**tdh, L-threonine 3-dehydrogenase, Vibrio parahaemolyticus**

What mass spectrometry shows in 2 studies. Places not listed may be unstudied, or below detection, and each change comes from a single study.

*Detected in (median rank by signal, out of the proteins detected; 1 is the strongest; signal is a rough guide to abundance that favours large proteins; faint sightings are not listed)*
• cultured cells [#100 of 2200 (1 study)]
• biofilm [#310 of 1600 (1 study)]

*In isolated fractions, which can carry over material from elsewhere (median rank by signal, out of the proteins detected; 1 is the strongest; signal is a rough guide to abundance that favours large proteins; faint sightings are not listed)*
• cultured cells, culture medium [#320 of 1200 (1 study)]